**Chlorocebus sabaeus CLP1 (Polyribonucleotide 5'-hydroxyl-kinase Clp1) [A0A0D9R107]**

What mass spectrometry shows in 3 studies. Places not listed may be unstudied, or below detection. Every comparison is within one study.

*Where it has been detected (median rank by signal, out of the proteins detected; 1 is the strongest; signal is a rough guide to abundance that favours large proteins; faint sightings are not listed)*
Vero E6 cells [rank 2400 of 5100 (2 studies, 1700 to 3100)]
Vero E6 cells (Chlorocebus sabaeus with Severe acute respiratory syndrome coronavirus 2) [rank 2700 of 5200 (2 studies, 2500 to 3000)]
COS-7 cells [rank 5000 of 7900 (1 study)]